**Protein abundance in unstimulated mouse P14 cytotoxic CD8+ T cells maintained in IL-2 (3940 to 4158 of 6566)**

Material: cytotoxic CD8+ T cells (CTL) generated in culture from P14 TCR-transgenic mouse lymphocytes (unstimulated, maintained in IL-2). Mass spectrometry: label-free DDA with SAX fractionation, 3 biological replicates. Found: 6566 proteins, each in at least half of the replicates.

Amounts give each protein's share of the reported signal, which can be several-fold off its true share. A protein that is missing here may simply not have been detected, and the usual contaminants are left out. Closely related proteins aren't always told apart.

rank	gene	protein	share (ppm)	found_in
3940	Vcl	Vinculin	7.8	3/3
3941	Hsdl1	Inactive hydroxysteroid dehydrogenase-like protein 1	7.8	3/3
3942	Dhcr24	Delta(24)-sterol reductase	7.8	3/3
3943	Dennd1b	DENN domain-containing protein 1B	7.8	3/3
3944	Lpcat3	Lysophospholipid acyltransferase 5	7.8	3/3
3945	Phf8	Histone lysine demethylase PHF8	7.8	3/3
3946	Ttc7a	Tetratricopeptide repeat protein 7A	7.8	3/3
3947	Bnip1	Vesicle transport protein SEC20	7.8	3/3
3948	Sik3	Serine/threonine-protein kinase SIK3	7.8	3/3
3949	Ubp1	Upstream-binding protein 1	7.8	3/3
3950	Nudt3	Diphosphoinositol polyphosphate phosphohydrolase 1	7.8	3/3
3951	Hmga1	High mobility group protein HMG-I/HMG-Y	7.8	3/3
3952	Hdac6	Protein deacetylase HDAC6	7.8	3/3
3953	Atg16l1	Autophagy-related protein 16-1	7.8	3/3
3954	Tfam	Transcription factor A, mitochondrial	7.8	3/3
3955	Gnpda2	Glucosamine-6-phosphate deaminase 2	7.8	3/3
3956	Naa30	N-alpha-acetyltransferase 30	7.8	3/3
3957	Slc29a1	Equilibrative nucleoside transporter 1	7.8	3/3
3958	Adprm	Manganese-dependent ADP-ribose/CDP-alcohol diphosphatase	7.8	3/3
3959	Gpaa1	GPI-anchor transamidase component GPAA1	7.8	3/3
3960	Lef1	Lymphoid enhancer-binding factor 1	7.8	3/3
3961	Vav3	Guanine nucleotide exchange factor VAV3	7.7	3/3
3962	Gipc1	PDZ domain-containing protein GIPC1	7.7	3/3
3963	Bid	BH3-interacting domain death agonist	7.7	3/3
3964	Tbc1d5	TBC1 domain family member 5	7.7	3/3
3965	Slc30a6	Zinc transporter 6	7.7	3/3
3966	Mphosph8	M-phase phosphoprotein 8	7.7	3/3
3967	Shoc2	Leucine-rich repeat protein SHOC-2	7.7	3/3
3968	Gramd1b	Protein Aster-B	7.7	3/3
3969	Mcu	Calcium uniporter protein, mitochondrial	7.7	3/3
3970	P4ha3	Prolyl 4-hydroxylase subunit alpha-3	7.7	2/3
3971	Ints2	Integrator complex subunit 2	7.7	3/3
3972	Polr2j	DNA-directed RNA polymerase II subunit RPB11	7.7	3/3
3973	Lsm1	U6 snRNA-associated Sm-like protein LSm1	7.7	3/3
3974	Rsbn1l	Round spermatid basic protein 1-like	7.6	3/3
3975	Nabp1	SOSS complex subunit B2	7.6	3/3
3976	Mrpl32	Large ribosomal subunit protein bL32m	7.6	3/3
3977	Dnajc21	DnaJ homolog subfamily C member 21	7.6	3/3
3978	Tarbp2	RISC-loading complex subunit TARBP2	7.6	3/3
3979	Trim59	Tripartite motif-containing protein 59	7.6	3/3
3980	Tmem176b	Transmembrane protein 176B	7.6	3/3
3981	Ptar1	Protein prenyltransferase alpha subunit repeat containing 1	7.6	3/3
3982	Slc12a4	Solute carrier family 12 member 4	7.6	3/3
3983	Herc1	HECT-type E3 ubiquitin transferase	7.6	3/3
3984	Stxbp3	Syntaxin-binding protein 3	7.6	3/3
3985	Timm17b	Mitochondrial import inner membrane translocase subunit Tim17-B	7.6	3/3
3986	Osbpl11	Oxysterol-binding protein-related protein 11	7.6	3/3
3987	Kri1	Protein KRI1 homolog	7.6	3/3
3988	Cdipt	CDP-diacylglycerol--inositol 3-phosphatidyltransferase	7.6	3/3
3989	Rasa2	Ras GTPase-activating protein 2	7.6	3/3
3990	Nsrp1	Nuclear speckle splicing regulatory protein 1	7.5	3/3
3991	Tnfaip8	Tumor necrosis factor alpha-induced protein 8	7.5	3/3
3992	Cstf2t	Cleavage stimulation factor subunit 2 tau variant	7.5	3/3
3993	Q3TQI7	Splicing factor C9orf78 homolog	7.5	3/3
3994	Zyg11b	Protein zyg-11 homolog B	7.5	3/3
3995	Eri1	3'-5' exoribonuclease 1	7.5	3/3
3996	Vps4a	Vacuolar protein sorting-associated protein 4A	7.5	3/3
3997	Tesc	Calcineurin B homologous protein 3	7.5	3/3
3998	Dnttip1	Deoxynucleotidyltransferase terminal-interacting protein 1	7.5	3/3
3999	Rpusd2	Pseudouridylate synthase RPUSD2	7.5	3/3
4000	Zgpat	Zinc finger CCCH-type with G patch domain-containing protein	7.5	3/3
4001	Ncoa4	Nuclear receptor coactivator 4	7.5	3/3
4002	Slc7a6os	Probable RNA polymerase II nuclear localization protein SLC7A6OS	7.5	3/3
4003	Pdcl	Phosducin-like protein	7.5	3/3
4004	Mlst8	Target of rapamycin complex subunit LST8	7.4	3/3
4005	Kif21b	Kinesin-like protein KIF21B	7.4	3/3
4006	Elf4	ETS-related transcription factor Elf-4	7.4	3/3
4007	Chlsn	Cholesin	7.4	3/3
4008	Uck1	Uridine-cytidine kinase 1	7.4	3/3
4009	Aldh1b1	Aldehyde dehydrogenase X, mitochondrial	7.4	3/3
4010	Dennd10	DENN domain-containing protein 10	7.4	3/3
4011	Scoc	Short coiled-coil protein	7.4	3/3
4012	Zcchc2	Zinc finger CCHC domain-containing protein 2	7.4	3/3
4013	Ube4a	Ubiquitin conjugation factor E4 A	7.4	3/3
4014	Txndc15	Thioredoxin domain-containing protein 15	7.4	3/3
4015	Max	Protein max	7.4	3/3
4016	Sidt2	SID1 transmembrane family member 2	7.4	3/3
4017	Med15	Mediator of RNA polymerase II transcription subunit 15	7.4	3/3
4018	Cenpf	Centromere protein F	7.4	3/3
4019	Sp140	Sp140 nuclear body protein	7.3	3/3
4020	Rabep1	Rab GTPase-binding effector protein 1	7.3	3/3
4021	Abhd11	sn-1-specific diacylglycerol lipase ABHD11	7.3	3/3
4022	Commd7	COMM domain-containing protein 7	7.3	3/3
4023	Coq9	Ubiquinone biosynthesis protein COQ9, mitochondrial	7.3	3/3
4024	Qki	KH domain-containing RNA-binding protein QKI	7.3	3/3
4025	Ercc2	General transcription and DNA repair factor IIH helicase subunit XPD	7.3	3/3
4026	Brap	BRCA1-associated protein	7.3	3/3
4027	Taf5l	TAF5-like RNA polymerase II p300/CBP-associated factor-associated factor 65 kDa subunit 5L	7.3	3/3
4028	Zfc3h1	Zinc finger, C3H1-type containing	7.3	3/3
4029	Ripk2	Receptor-interacting serine/threonine-protein kinase 2	7.3	3/3
4030	Q9D937	Uncharacterized protein C11orf98 homolog	7.3	3/3
4031	Med21	Mediator of RNA polymerase II transcription subunit 21	7.3	3/3
4032	Ccnh	Cyclin-H	7.3	3/3
4033	Snap47	Synaptosomal-associated protein 47	7.3	3/3
4034	Atp6ap2	Renin receptor	7.3	3/3
4035	Ly6g5b	Lymphocyte antigen 6 complex locus protein G5b	7.3	3/3
4036	Bspry	B box and SPRY domain-containing protein	7.3	3/3
4037	Taf4	TATA-box binding protein associated factor 4	7.2	3/3
4038	Arid1b	AT-rich interactive domain-containing protein 1B	7.2	3/3
4039	Brd3	Bromodomain-containing protein 3	7.2	3/3
4040	Spcs1	Signal peptidase complex subunit 1	7.2	2/3
4041	Mnat1	CDK-activating kinase assembly factor MAT1	7.2	3/3
4042	Smg9	Nonsense-mediated mRNA decay factor SMG9	7.2	3/3
4043	Eurl	Protein EURL homolog	7.2	3/3
4044	Naa35	N-alpha-acetyltransferase 35, NatC auxiliary subunit	7.2	3/3
4045	Kif13b	Kinesin-like protein	7.2	3/3
4046	Akap10	A-kinase anchor protein 10, mitochondrial	7.2	3/3
4047	Inpp1	Inositol polyphosphate 1-phosphatase	7.2	3/3
4048	Rnf115	E3 ubiquitin-protein ligase RNF115	7.1	3/3
4049	Usp36	Ubiquitin carboxyl-terminal hydrolase 36	7.1	3/3
4050	Nedd4l	E3 ubiquitin-protein ligase NEDD4-like	7.1	3/3
4051	Camk2d	Calcium/calmodulin-dependent protein kinase type II subunit delta	7.1	3/3
4052	Ints11	Integrator complex subunit 11	7.1	3/3
4053	Aida	Axin interactor, dorsalization-associated protein	7.1	3/3
4054	Cenpc	Centromere protein C	7.1	3/3
4055	Ercc4	DNA repair endonuclease XPF	7.1	3/3
4056	Pitpnc1	Cytoplasmic phosphatidylinositol transfer protein 1	7.1	3/3
4057	Mars2	Methionine--tRNA ligase, mitochondrial	7.1	3/3
4058	Map3k7	Mitogen-activated protein kinase kinase kinase 7	7.1	3/3
4059	F8a1	40-kDa huntingtin-associated protein	7.1	3/3
4060	Atf2	Cyclic AMP-dependent transcription factor ATF-2	7.1	3/3
4061	Mbnl3	Muscleblind-like protein 3	7.1	3/3
4062	Ccdc43	Coiled-coil domain-containing protein 43	7.1	3/3
4063	Mrpl48	Large ribosomal subunit protein mL48	7.1	3/3
4064	Ralbp1	RalA-binding protein 1	7.1	3/3
4065	Tbc1d10a	TBC1 domain family member 10A	7.1	3/3
4066	Arfrp1	ADP-ribosylation factor-related protein 1	7.1	3/3
4067	Ess2	Splicing factor ESS-2 homolog	7.1	3/3
4068	Get4	Golgi to ER traffic protein 4 homolog	7.1	3/3
4069	Mrpl27	Large ribosomal subunit protein bL27m	7.1	3/3
4070	Tipin	TIMELESS-interacting protein	7.1	3/3
4071	Rsbn1	Lysine-specific demethylase 9	7.1	3/3
4072	Pfkfb3	6-phosphofructo-2-kinase/fructose-2,6-biphosphatase 3	7	3/3
4073	Bub1b	Mitotic checkpoint serine/threonine-protein kinase BUB1 beta	7	3/3
4074	Smarcad1	SWI/SNF-related matrix-associated actin-dependent regulator of chromatin subfamily A containing DEAD/H box 1	7	3/3
4075	Washc3	WASH complex subunit 3	7	3/3
4076	Wbp2	WW domain-binding protein 2	7	3/3
4077	Nsd1	Histone-lysine N-methyltransferase, H3 lysine-36 specific	7	3/3
4078	Rb1	Retinoblastoma-associated protein	7	3/3
4079	Mapkapk3	MAP kinase-activated protein kinase 3	7	3/3
4080	Creg1	Protein CREG1	7	3/3
4081	Gtf3c3	General transcription factor IIIC, polypeptide 3	7	3/3
4082	Sacs	Sacsin	7	3/3
4083	Vps37c	Vacuolar protein sorting-associated protein 37C	7	3/3
4084	Nsmaf	Protein FAN	7	3/3
4085	Wwp2	NEDD4-like E3 ubiquitin-protein ligase WWP2	7	3/3
4086	Rc3h1	Roquin-1	7	3/3
4087	Setd2	Histone-lysine N-methyltransferase SETD2	7	3/3
4088	Eps8	Epidermal growth factor receptor kinase substrate 8	7	3/3
4089	Tspan31	Tetraspanin-31	6.9	3/3
4090	Dusp3	Dual specificity protein phosphatase 3	6.9	3/3
4091	Ccnl2	Cyclin-L2	6.9	3/3
4092	Med10	Mediator of RNA polymerase II transcription subunit 10	6.9	3/3
4093	Ddx55	ATP-dependent RNA helicase DDX55	6.9	3/3
4094	Orc5	Origin recognition complex subunit 5	6.9	3/3
4095	Rabif	Guanine nucleotide exchange factor MSS4	6.9	3/3
4096	Khnyn	Protein KHNYN	6.9	3/3
4097	Fbxo22	F-box only protein 22	6.9	3/3
4098	Pank2	Pantothenate kinase 2, mitochondrial	6.8	3/3
4099	Lsm14b	Protein LSM14 homolog B	6.8	3/3
4100	Snapin	SNARE-associated protein Snapin	6.8	3/3
4101	Klc3	Kinesin light chain 3	6.8	3/3
4102	Mvk	Mevalonate kinase	6.8	3/3
4103	Bcl2l1	Bcl-2-like protein 1	6.8	3/3
4104	Bhlhe40	Class E basic helix-loop-helix protein 40	6.8	3/3
4105	Rnf214	RING finger protein 214	6.8	3/3
4106	Cdyl	Chromodomain Y-like protein	6.8	3/3
4107	Fdx2	Ferredoxin-2, mitochondrial	6.8	3/3
4108	Oxsm	3-oxoacyl-[acyl-carrier-protein] synthase, mitochondrial	6.8	3/3
4109	Rbm12b2	RNA-binding protein 12B-B	6.8	3/3
4110	Orc2	Origin recognition complex subunit 2	6.8	3/3
4111	Chmp7	Charged multivesicular body protein 7	6.8	3/3
4112	Rab11fip1	Rab11 family-interacting protein 1	6.8	3/3
4113	Atp8b4	Phospholipid-transporting ATPase	6.8	3/3
4114	Ltb4r	Leukotriene B4 receptor 1	6.8	3/3
4115	Uprt	Uracil phosphoribosyltransferase homolog	6.8	3/3
4116	Mrpl11	Large ribosomal subunit protein uL11m	6.7	3/3
4117	Ppcs	Phosphopantothenate--cysteine ligase	6.7	3/3
4118	Gpatch8	G patch domain-containing protein 8	6.7	3/3
4119	Gapdhs	Glyceraldehyde-3-phosphate dehydrogenase, testis-specific	6.7	3/3
4120	Rad18	E3 ubiquitin-protein ligase RAD18	6.7	3/3
4121	Tyw1	S-adenosyl-L-methionine-dependent tRNA 4-demethylwyosine synthase TYW1	6.7	3/3
4122	Cryz	Quinone oxidoreductase	6.7	3/3
4123	Card19	Caspase recruitment domain-containing protein 19	6.7	3/3
4124	Polb	DNA polymerase beta	6.7	3/3
4125	Dhcr7	7-dehydrocholesterol reductase	6.7	3/3
4126	Pdzd8	PDZ domain-containing protein 8	6.7	3/3
4127	Bles03	UPF0696 protein C11orf68 homolog	6.7	3/3
4128	Tsen54	tRNA-splicing endonuclease subunit Sen54	6.7	3/3
4129	Dtd1	D-aminoacyl-tRNA deacylase 1	6.7	3/3
4130	Nanp	N-acylneuraminate-9-phosphatase	6.7	3/3
4131	Lipa	Lysosomal acid lipase/cholesteryl ester hydrolase	6.7	3/3
4132	Leo1	RNA polymerase-associated protein LEO1	6.7	3/3
4133	Abhd12	Lysophosphatidylserine lipase ABHD12	6.6	3/3
4134	Ttpal	Alpha-tocopherol transfer protein-like	6.6	3/3
4135	Trim14	Tripartite motif-containing protein 14	6.6	3/3
4136	Hira	Protein HIRA	6.6	3/3
4137	Ptcd2	Pentatricopeptide repeat-containing protein 2, mitochondrial	6.6	3/3
4138	Ehbp1l1	EH domain-binding protein 1-like protein 1	6.6	3/3
4139	Gtf2e1	General transcription factor IIE subunit 1	6.6	3/3
4140	Mipep	Mitochondrial intermediate peptidase	6.6	3/3
4141	Castor1	Cytosolic arginine sensor for mTORC1 subunit 1	6.6	3/3
4142	Tbx21	T-box transcription factor TBX21	6.6	3/3
4143	Cog4	Conserved oligomeric Golgi complex subunit 4	6.6	3/3
4144	Heatr6	HEAT repeat-containing protein 6	6.6	3/3
4145	Ptpra	Receptor-type tyrosine-protein phosphatase alpha	6.6	3/3
4146	Prmt9	Protein arginine N-methyltransferase 9	6.6	3/3
4147	Ormdl2/Ormdl1	ORM1-like protein 2	6.6	3/3
4148	Spryd4	SPRY domain-containing protein 4	6.6	3/3
4149	Sinhcaf	SIN3-HDAC complex-associated factor	6.6	3/3
4150	Stat2	Signal transducer and activator of transcription 2	6.5	3/3
4151	Ttc33	Tetratricopeptide repeat protein 33	6.5	3/3
4152	Capn7	Calpain-7	6.5	3/3
4153	Q8C708	Transmembrane protein C16orf54 homolog	6.5	3/3
4154	Mfn1	Mitofusin-1	6.5	3/3
4155	Odf2	Outer dense fiber protein 2	6.5	3/3
4156	Synj1	Synaptojanin-1	6.5	3/3
4157	Ldah	Lipid droplet-associated hydrolase	6.5	3/3
4158	Tom1	Target of Myb1 membrane trafficking protein	6.5	3/3